SaPosin-like Protein family (spp-15) in Caenorhabditis elegans

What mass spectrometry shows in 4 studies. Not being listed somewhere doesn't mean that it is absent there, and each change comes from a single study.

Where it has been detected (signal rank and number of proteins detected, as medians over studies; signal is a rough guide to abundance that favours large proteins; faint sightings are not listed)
• adult worm	rank 910 of 1900 (1 study)

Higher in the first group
• adult day 10 vs adult day 1 — single whole adult Caenorhabditis elegans worms — quantified only in Day 10 (n=10)
• adult day 5 vs adult day 1 — single whole adult Caenorhabditis elegans worms — quantified only in Day 5 (n=11)
• UV-B (60 mJ/cm2, 6 h) vs mock treatment — whole L1 larvae of Caenorhabditis elegans lin-52(n771) mutants — 1.6× (n=5)
• day 15 vs day 1 of adulthood, wild type — whole adult C. elegans worms — 7.3× (n=4)
• tif-1A RNAi vs control RNAi at adult day 12 — whole adult Caenorhabditis elegans worms fed E. coli HT115 — 1.7× (n=5)
• adult day 12 vs adult day 2, both control RNAi — whole adult Caenorhabditis elegans worms fed E. coli HT115 — 2.3× (n=5)

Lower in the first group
• mobility class C vs mobility class A — single whole aged Caenorhabditis elegans worms — 1.7× (n=10)
• mobility class C vs mobility class B — single whole aged Caenorhabditis elegans worms — 2× (n=10)
• daf-2(e1370) vs wild type, both at day 15 of adulthood — whole adult C. elegans worms — 2.7× (n=4)